Title: mitochondrial carrier homolog 2 (XP_003353925.2), Sus scrofa

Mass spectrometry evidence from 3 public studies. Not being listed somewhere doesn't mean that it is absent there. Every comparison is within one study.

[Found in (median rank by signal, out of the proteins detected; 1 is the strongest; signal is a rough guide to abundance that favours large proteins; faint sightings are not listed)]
- skeletal muscle (thigh); rank 510 of 1700 (1 study)
- heart; rank 490 of 1300 (2 studies, 410 to 560)
- skeletal muscle (upper arm); rank 570 of 1600 (1 study)
- biceps femoris muscle; rank 610 of 910 (1 study)
- skeletal muscle; rank 850 of 1800 (2 studies, 690 to 1000)
- muscle satellite cells; rank 1200 of 2700 (1 study)